## Trypanosoma cruzi Template-activating factor I (C4B63_23g71)

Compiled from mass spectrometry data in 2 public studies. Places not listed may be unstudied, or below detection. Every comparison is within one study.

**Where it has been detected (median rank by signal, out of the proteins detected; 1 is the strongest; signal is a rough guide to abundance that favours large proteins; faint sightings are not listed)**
  cultured cells (Trypanosoma cruzi with Rattus norvegicus) | no. 500 of 3100 (1 study)
  trypomastigotes | no. 1400 of 2300 (1 study)
  cultured cells | no. 2000 of 3200 (1 study)

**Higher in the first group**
  Trypanosoma cruzi Sylvio X10 metacyclic trypomastigotes purified from culture vs Trypanosoma cruzi Sylvio X10 epimastigotes from axenic culture | metacyclic trypomastigotes vs epimastigotes | 1.9-fold (n=4)
  Trypanosoma cruzi Sylvio X10 amastigotes purified from infected H9-C2 cardiomyocyte cultures vs Trypanosoma cruzi Sylvio X10 epimastigotes from axenic culture | amastigotes vs epimastigotes | 6.5-fold (n=4)
  Trypanosoma cruzi Sylvio X10 cell culture-derived trypomastigotes from infected H9-C2 cardiomyocyte cultures vs Trypanosoma cruzi Sylvio X10 epimastigotes from axenic culture | cell-derived trypomastigotes vs epimastigotes | 4.4-fold (n=4)